Deoxycholic acid

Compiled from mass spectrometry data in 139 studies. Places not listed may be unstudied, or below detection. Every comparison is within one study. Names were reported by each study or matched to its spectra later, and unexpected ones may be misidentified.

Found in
blood plasma (Homo sapiens): 25 studies
blood serum (Homo sapiens): 16 studies
feces (Homo sapiens): 12 studies
blood plasma (Mus musculus): 10 studies
blood serum (Mus musculus): 10 studies
cecal contents (Mus musculus): 7 studies
feces (Mus musculus): 6 studies
liver (Mus musculus): 5 studies
blood (Homo sapiens): 4 studies
urine (Homo sapiens): 4 studies
blood plasma (Rattus norvegicus): 4 studies
left ventricle (Homo sapiens): 2 studies
cerebrospinal fluid (Homo sapiens): 2 studies
cecum (Mus musculus): 2 studies
colon (Mus musculus): 2 studies
small intestine contents (Mus musculus): 2 studies
colon contents (Mus musculus): 2 studies
liver (Rattus norvegicus): 2 studies
feces (microbial community with Homo sapiens): 2 studies
blood plasma (Bos taurus): 1 study
uterine fluid (Bos taurus): 1 study
skeletal muscle (Bos taurus): 1 study
feces (Callithrix jacchus): 1 study
feces (Canis lupus familiaris): 1 study
feces (Felis catus): 1 study
cecum (Gallus gallus): 1 study
cecum (Gallus gallus with Campylobacter jejuni): 1 study
colon (Homo sapiens): 1 study
scalp (Homo sapiens): 1 study
duodenum (Homo sapiens with microbial community): 1 study
jejunum (Homo sapiens with microbial community): 1 study
sputum (Homo sapiens): 1 study
pancreatic cyst fluid (Homo sapiens): 1 study
colon mucosa (Homo sapiens): 1 study
small intestine lumen (Homo sapiens): 1 study
stool (Homo sapiens): 1 study
thyroid (Homo sapiens): 1 study
right ventricle (Homo sapiens): 1 study
clear cell renal cell carcinoma (Homo sapiens): 1 study
kidney (Homo sapiens): 1 study
blood plasma (Macaca mulatta): 1 study
small intestine (Mus musculus): 1 study
gut contents (Mus musculus): 1 study
stool (Mus musculus): 1 study
placenta (Mus musculus): 1 study
ileum (Mus musculus): 1 study
blood plasma (Mus musculus with Plasmodium chabaudi): 1 study
kidney (Mus musculus): 1 study
lung (Mus musculus): 1 study
skeletal muscle (tibialis anterior) (Mus musculus): 1 study
cecum (Mus musculus with Escherichia coli): 1 study
hematopoietic stem and progenitor cells (Mus musculus): 1 study
intestinal epithelial cells (Mus musculus): 1 study
hypothalamus neurons (Mus musculus): 1 study
heart (Mus musculus): 1 study
cerebrospinal fluid (Mus musculus): 1 study
colon mucosa (Mus musculus): 1 study
stomach contents (Mus musculus): 1 study
proximal small intestine contents (Mus musculus): 1 study
mid small intestine contents (Mus musculus): 1 study
distal small intestine contents (Mus musculus): 1 study
rumen fluid (Ovis aries): 1 study
cecum (Rattus norvegicus): 1 study
blood serum (Rattus norvegicus): 1 study
gastrocnemius muscle (Rattus norvegicus): 1 study
lung (Rattus norvegicus): 1 study
brown adipose tissue (Rattus norvegicus): 1 study
white adipose tissue (Rattus norvegicus): 1 study
kidney (Rattus norvegicus): 1 study
heart (Rattus norvegicus): 1 study
cerebral cortex (Rattus norvegicus): 1 study
blood plasma (Tamiasciurus hudsonicus): 1 study
feces (microbial community with Canis lupus familiaris): 1 study
feces (microbial community with Mus musculus): 1 study
stool culture (microbial community): 1 study

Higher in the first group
intestinal Fgf15 knockout vs control, both with sham surgery — blood plasma of male intestine-specific Fgf15 knockout mice on a high-fat diet vs blood plasma of male control mice on a high-fat diet — 3.4-fold (n=5)
intestinal Fgf15 knockout vs control, both after vertical sleeve gastrectomy — blood plasma of male intestine-specific Fgf15 knockout mice on a high-fat diet vs blood plasma of male control mice on a high-fat diet — 4.4-fold (n=5)
LCT-MCT ketogenic diet vs control diet — plasma of mice bearing WM3000 human melanoma xenografts — 2.5-fold (n=12)
long-chain triglyceride ketogenic diet vs control diet — plasma of mice bearing WM3311 human melanoma xenografts — 3.9-fold (n=10)
long-chain triglyceride ketogenic diet vs control diet — plasma of mice bearing WM47 human melanoma xenografts — 5.2-fold (n=7)
trisomy 21 vs euploid controls — blood plasma from people with Down syndrome vs blood plasma from people without Down syndrome — 1.6-fold (n=103)
high-fat diet vs control diet, in Dp16 mice — plasma of male and female mice — 7.2-fold (n=10)
Dp16 vs wild type, both on high-fat diet — plasma of male and female mice — 5.8-fold (n=13)
chronic 5% CCl4 vs olive oil control — serum of adult mice — 4.4-fold (n=6)
acute 1% CCl4 (single dose) vs olive oil control — serum of adult mice — 2.6-fold (n=6)
high-fat diet (placebo water) vs chow diet — cecal contents of C57BL/6J mice — 2.5-fold (n=3)
restraint stress (collected 45 min later) vs naive — caecal contents of adult male conventional C57BL/6J mice — 2-fold (n=7)
age 24 months vs birth — feces of infants and young children — 29-fold (n=40)
Crohn disease vs healthy controls — feces of adult humans — 3.1-fold (n=16)
Altered Schaedler Flora colonization vs germ-free — feces of adult C57BL/6 mice — 2.7-fold (n=7)
specific-pathogen-free microbiota vs germ-free — feces of adult C57BL/6 mice — 1200-fold (n=6)
Cox10 knockout vs Cox10 floxed control — liver of adult mice with AAV-mediated hepatocyte Cox10 deletion or floxed controls — 41-fold (n=5)
cows with metritis vs matched cows without metritis, on the day of metritis diagnosis — uterine fluid of Holstein dairy cows — 1.6-fold (n=52)

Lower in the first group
low-dose glucagon infusion 4 h vs before infusion — blood plasma of healthy adults with overweight or obesity — 1.6-fold (n=11)
high-dose glucagon infusion 4 h vs before infusion — blood plasma of healthy adults with overweight or obesity — 2.2-fold (n=10)
high-dose glucagon infusion 71 h vs before infusion — blood plasma of healthy adults with overweight or obesity — 2.4-fold (n=10)
high-dose glucagon vs placebo, both at 71 h of infusion — blood plasma of healthy adults with overweight or obesity — 3.7-fold (n=10)
day 9 (after antibiotics and bowel purge) vs baseline, on omnivore diet — blood plasma of healthy adult volunteers — 46-fold (n=10)
day 9 (after antibiotics and bowel purge) vs baseline, on enteral nutrition diet — blood plasma of healthy adult volunteers — 160-fold (n=10)
day 9 (after antibiotics and bowel purge) vs baseline, on vegan diet — blood plasma of healthy adult volunteers — 59-fold (n=10)
day 15 (recovery after antibiotics and bowel purge) vs baseline, on omnivore diet — blood plasma of healthy adult volunteers — 7.7-fold (n=10); this study has 2 more such comparisons
during COVID-19 vs before COVID-19 diagnosis — plasma of patients with COVID-19 — 1.5-fold (n=86)
ulcerative colitis vs non-IBD controls — serum of adult people — 5.4-fold (n=20)
antibiotic cocktail vs normal drinking water, both exposed to air — serum of adult male C57BL/6J mice — 16-fold (n=7)
antibiotic cocktail vs no antibiotics, in lean rats — blood serum of male Wistar rats — 2.1-fold (n=5)
antibiotic cocktail vs no antibiotics, in diet-induced obesity — blood serum of male Wistar rats — 3.9-fold (n=6)
8% hypoxia for 2 days vs normoxia — serum of mice — 2.9-fold (n=8)
high-fat diet vs normal diet — serum of 6-week-old female CB-17 SCID mice — 18-fold (n=5)
metronidazole vs placebo, both on high-fat diet — cecal contents of 129S1/SvImJ mice — 1500-fold (n=4)
vancomycin vs placebo, both on high-fat diet — cecal contents of 129S1/SvImJ mice — 2800-fold (n=4)
metronidazole vs placebo, both on high-fat diet — cecal contents of 129S6/SvEvTac mice — 2900-fold (n=4)
vancomycin vs placebo, both on high-fat diet — cecal contents of 129S6/SvEvTac mice — 2100-fold (n=4); this study has 2 more such comparisons
DSS colitis (1.5% DSS for 5 days) vs control — cecal contents of C57BL/6 mice — quantified only in Control (n=5)
amoxicillin vs vehicle — luminal contents of the cecum of C57BL/6 mice — 580-fold (n=6)
cefoperazone vs vehicle — cecum contents of mice — quantified only in Cecum vehicle (n=5)
antibiotic cocktail vs no antibiotics, in diet-induced obesity — cecum of male Wistar rats — 16-fold (n=6)
RYGB surgery vs no surgery (diet-induced obesity) — cecum of male Wistar rats — 10-fold (n=9)
antibiotic cocktail vs no antibiotics, after RYGB — cecum of male Wistar rats — 93-fold (n=9)
intestinal epithelium-specific TIGAR knockout vs wild type, both with DSS — colon tissue of TIGAR-floxed mice — 2.6-fold (n=3)
amoxicillin vs vehicle — luminal contents of the colon of C57BL/6 mice — 610-fold (n=5)
amoxicillin vs vehicle — luminal contents of the distal small intestine of C57BL/6 mice — 670-fold (n=6)
cefoperazone vs vehicle — duodenum contents of mice — quantified only in Duodenum vehicle (n=5)
germ-free vs conventionally raised, both treated with water — feces of mice — 3800-fold (n=4)
ulcerative colitis vs familial adenomatous polyposis, both after ileal pouch-anal anastomosis — stool of people with an ileal pouch-anal anastomosis — quantified only in FAP pouch (n=4)
clindamycin with placebo (end of 21-day treatment) vs baseline — feces of healthy adult domestic shorthair research cats — 89-fold (n=4)
clindamycin with synbiotic (end of 21-day treatment) vs baseline — feces of healthy adult domestic shorthair research cats — 20-fold (n=7)
exclusive enteral nutrition diet vs omnivore diet — stool of healthy adult volunteers — 3.8-fold (n=10)
GUT-103 therapy after EER colonization vs EER alone — feces of gnotobiotic Il10-deficient mice colonized with defined bacterial strains — 2.1-fold (n=8)
acute 5% CCl4 (single dose) vs olive oil control — feces of mice — 5.6-fold (n=6)
age 2 months vs birth — feces of infants and young children — 5.1-fold (n=40)
cefoperazone (10 days, no recovery) vs no antibiotics — intestinal contents of female mice — 73000-fold (n=5)
clindamycin after cefoperazone and 6 weeks recovery vs cefoperazone and 6 weeks recovery alone — intestinal contents of female mice — 900-fold (n=4)
clindamycin vs no antibiotics — intestinal contents of female mice — 10000-fold (n=5)
vancomycin vs no antibiotics — intestinal contents of female mice — 8500-fold (n=6); this study has 3 more such comparisons
cefoperazone vs vehicle — ileum contents of mice — quantified only in Ileum vehicle (n=5)
Dars2 knockout vs control, both Dars2 fl/fl mice given tamoxifen — intestinal epithelial cells from the proximal small intestine of adult Dars2 fl/fl mice — 8.7-fold (n=8)
cefoperazone vs vehicle — jejunum contents of mice — quantified only in Jejunum vehicle (n=5)
28 days vs 7 days after birth — liver of C57BL/6 mice — 2.1-fold (n=5)
maternal Western-style diet vs maternal chow diet — liver of weanling male mice born to dams fed chow or Western-style diet — 3.3-fold (n=3)
amoxicillin vs vehicle — luminal contents of the mid small intestine of C57BL/6 mice — 480-fold (n=6)
amoxicillin vs vehicle — luminal contents of the proximal small intestine of C57BL/6 mice — 180-fold (n=6)
amoxicillin vs vehicle — luminal contents of the stomach of C57BL/6 mice — 21-fold (n=6)
cefoperazone vs vehicle — stool of mice — quantified only in Stool vehicle (n=5)